# Copper add-back during BCS chelation in human REH leukemia cells: polar metabolites

REH leukemia cells given the copper chelator bathocuproinedisulfonic acid (BCS) were compared with cells given BCS plus 50 uM copper(II) chloride for 6-8 days. Supplying copper overcomes the chelator, so this comparison isolates copper-dependent metabolic effects. Polar metabolites were measured by targeted HILIC LC-MS.

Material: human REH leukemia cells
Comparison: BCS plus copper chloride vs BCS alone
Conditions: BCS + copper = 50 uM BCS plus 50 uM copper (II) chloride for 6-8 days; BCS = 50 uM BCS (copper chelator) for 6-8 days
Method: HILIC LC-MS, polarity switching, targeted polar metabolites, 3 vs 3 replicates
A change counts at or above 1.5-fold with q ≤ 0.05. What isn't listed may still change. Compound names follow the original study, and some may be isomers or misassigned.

Of 65 compounds compared, 6 were higher and 13 lower in “BCS + copper” than in “BCS”.

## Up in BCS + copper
Saccharopine [27-fold, q=0.0006]
Asparagine [3.7-fold, q=0.0001]
Citric acid [3.3-fold, q=0.0001]
Phosphoenolpyruvic acid [2.3-fold, q=0.0003]
Phosphocreatine [1.8-fold, q=0.002]
3-Phosphoglyceric acid [1.8-fold, q=0.002]

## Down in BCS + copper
IMP [8.3-fold, q=6e-05]
Glycerol 3-phosphate [6.2-fold, q=5e-05]
CMP [4.5-fold, q=0.001]
UMP [3.8-fold, q=0.0005]
CAR 2:0 [3.7-fold, q=0.008]
UDP [3.2-fold, q=0.0001]
CDP-choline [3.2-fold, q=6e-05]
GMP [3-fold, q=0.03]
Hexose phosphate [2.6-fold, q=0.0001]
Sedoheptulose 7-phosphate [2.5-fold, q=0.0002]
CDP [2.4-fold, q=0.0002]
Fructose 1,6-bisphosphate [1.5-fold, q=0.008]

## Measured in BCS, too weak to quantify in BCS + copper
Carbamoylaspartic acid [3/3 replicates]

With copper, saccharopine, asparagine and citrate recover, and IMP, glycerol 3-phosphate and pyrimidine nucleotides fall. Carbamoylaspartate was not detected once copper was supplied. Vehicle-treated cells resemble the copper-supplemented cells closely.